# Propionyl-CoA

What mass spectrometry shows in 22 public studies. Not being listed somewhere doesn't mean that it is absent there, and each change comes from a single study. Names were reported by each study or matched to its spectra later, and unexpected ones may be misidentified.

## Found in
  liver (Mus musculus) — 6 studies
  liver (Rattus norvegicus) — 3 studies
  cultured cells (Saccharomyces cerevisiae) — 2 studies
  whole animal (Caenorhabditis elegans) — 1 study
  larva (Danio rerio) — 1 study
  embryo (Danio rerio) — 1 study
  cultured cells (Escherichia coli) — 1 study
  fibroblasts (Homo sapiens) — 1 study
  esophagus (Homo sapiens) — 1 study
  BT-474 cells (Homo sapiens) — 1 study
  CAL-120 cells (Homo sapiens) — 1 study
  HCC1806 cells (Homo sapiens) — 1 study
  Hs 578T cells (Homo sapiens) — 1 study
  MCF7 cells (Homo sapiens) — 1 study
  MDA-MB-231 cells (Homo sapiens) — 1 study
  MDA-MB-468 cells (Homo sapiens) — 1 study
  SUM159PT cells (Homo sapiens) — 1 study
  iPSC-derived cardiomyocytes (Homo sapiens) — 1 study
  SEM cells (Homo sapiens) — 1 study
  hematopoietic stem and progenitor cells (Mus musculus) — 1 study
  small intestine (Mus musculus) — 1 study
  infected red blood cells (Plasmodium falciparum with Homo sapiens) — 1 study
  cultured cells (Porphyromonas gingivalis) — 1 study
  heart (Rattus norvegicus) — 1 study

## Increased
  human BT-474 breast cancer cells; 5 uM TVB-2640 vs untreated: 1.9x (n=3)
  human BT-474 breast cancer cells; 200 nM GSK2194069 vs vehicle control: 1.7x (n=3)
  human BT-474 breast cancer cells; 500 nM GSK2194069 vs vehicle control: 1.8x (n=3)
  cultured human fibroblasts from patients; 5 days low serum vs standard culture, patient fibroblasts: 9x (n=7)
  cultured human fibroblasts from patients; 5 days low serum vs standard culture, control fibroblasts: 14x (n=7)
  whole 5 dpf zebrafish larvae (pools of 10); CID661578 (10 µM, 24 h) vs DMSO: 2.1x (n=6)
  small intestine of adult mice; cysteine-rich diet vs purified control diet: 1.6x (n=7)

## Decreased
  human BT-474 breast cancer cells; 0.05 µM rotenone vs untreated (24 h): 3.3x (n=3)
  human BT-474 breast cancer cells; 0.1 µM rotenone vs untreated (24 h): 4.1x (n=3)
  human BT-474 breast cancer cells; 1 µM rotenone vs untreated (24 h): 8.4x (n=3)
  human BT-474 breast cancer cells; 2 µM rotenone vs untreated (24 h): 7.2x (n=3); this study has 3 more such comparisons
  human BT-474 breast cancer cells; 5 µM Fasnall vs vehicle: 1.7x (n=3)
  human BT-474 breast cancer cells; 10 µM Fasnall vs vehicle: 2.2x (n=3)
  human BT-474 breast cancer cells; 20 µM Fasnall vs vehicle: 2.4x (n=3)
  human BT-474 breast cancer cells; 40 µM Fasnall vs vehicle: 3.8x (n=3)
  human BT-474 breast cancer cells (intracellular metabolites); 5 uM Fasnall vs untreated: 2x (n=3)
  human BT-474 breast cancer cells (intracellular metabolites); 40 uM Fasnall vs untreated: 3.7x (n=3)
  met6 knockout Saccharomyces cerevisiae CEN.PK cells; 2 h methionine removal vs 0 h (methionine-supplemented): 2.4x (n=3)
  met6 knockout Saccharomyces cerevisiae CEN.PK cells; 4 h methionine removal vs 0 h (methionine-supplemented): 3.9x (n=3)
  met6 knockout Saccharomyces cerevisiae CEN.PK cells; 15 h methionine removal vs 0 h (methionine-supplemented): 2.9x (n=3)
  SAM1 SAM2 double-knockout Saccharomyces cerevisiae cells (CEN.PK); 2 h after SAM withdrawal vs 0 h: 5.1x (n=3)
  SAM1 SAM2 double-knockout Saccharomyces cerevisiae cells (CEN.PK); 4 h after SAM withdrawal vs 0 h: 12x (n=3)
  SAM1 SAM2 double-knockout Saccharomyces cerevisiae cells (CEN.PK); 6 h after SAM withdrawal vs 0 h: 11x (n=3)
  SAM1 SAM2 double-knockout Saccharomyces cerevisiae cells (CEN.PK); 15 h after SAM withdrawal vs 0 h: 4x (n=3)
  liver of male obese-prone CD Sprague Dawley rats fed a high-fat/high-sucrose diet; GalNAc-siChREBP vs GalNAc-siCtrl: 1.8x (n=4)